Equus caballus OPA3, optic atrophy 3 (autosomal recessive, with chorea and spastic paraplegia)

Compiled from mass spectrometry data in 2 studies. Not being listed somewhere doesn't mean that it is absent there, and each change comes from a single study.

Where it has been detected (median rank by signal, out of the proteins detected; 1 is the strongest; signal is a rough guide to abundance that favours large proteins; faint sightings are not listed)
- left ventricle | rank 1300 of 4500 (1 study)
- right ventricle | rank 1400 of 4600 (1 study)
- right atrium | rank 1400 of 4800 (1 study)
- left atrium | rank 1600 of 3500 (2 studies, 1500 to 1600)